mrps-33 Mitochondrial Ribosomal Protein, Small in Caenorhabditis elegans

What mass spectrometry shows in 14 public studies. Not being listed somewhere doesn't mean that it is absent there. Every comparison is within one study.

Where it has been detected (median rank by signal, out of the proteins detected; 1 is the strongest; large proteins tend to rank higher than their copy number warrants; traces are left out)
- young adult [rank 2100 of 5200 (2 studies, 1200 to 3000)]
- whole body [rank 2200 of 5100 (4 studies, 2000 to 3100)]
- whole animal [rank 2200 of 5000 (3 studies, 2100 to 3500)]
- whole organism [rank 2200 of 4500 (2 studies, 1900 to 2500)]
- gonad [rank 1700 of 2500 (1 study)]
- larva [rank 2000 of 3300 (1 study)]

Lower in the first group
- insoluble protein aggregates from Caenorhabditis elegans | day 6 vs day 0, wild type | 2.2x (n=3)
- whole adult C. elegans worms | day 5 vs day 1 of adulthood, wild type | 5.5x (n=4)
- whole adult C. elegans worms | day 15 vs day 1 of adulthood, wild type | quantified only in WT day 1 (n=4)

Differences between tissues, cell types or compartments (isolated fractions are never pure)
- Caenorhabditis elegans | gonad vs intestine, tissue pooled from five worms | 3x higher (n=4)